Title: Rhodotorula toruloides Zinc finger protein 622 (RHTO_03187)

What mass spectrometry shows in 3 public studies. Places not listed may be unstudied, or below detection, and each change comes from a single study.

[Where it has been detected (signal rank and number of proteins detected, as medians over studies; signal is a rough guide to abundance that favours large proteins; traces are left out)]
- cultured cells  #1700 of 2800 (3 studies, 1200 to 1900)

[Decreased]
- 120 h stationary phase vs 48 h exponential phase — Rhodotorula toruloides cells grown on xylose in batch bioreactors — 2.2-fold (n=3)
- 168 h late stationary phase vs 48 h exponential phase — Rhodotorula toruloides cells grown on xylose in batch bioreactors — 2.3-fold (n=3)